**Ferritin (APZ42_022333) in Daphnia magna**

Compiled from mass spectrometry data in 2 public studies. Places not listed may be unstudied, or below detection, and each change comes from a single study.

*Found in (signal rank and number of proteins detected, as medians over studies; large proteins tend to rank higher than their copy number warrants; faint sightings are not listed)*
whole body — no. 180 of 4400 (1 study)
whole organism — no. 230 of 2300 (1 study)
gut — no. 1300 of 5000 (1 study)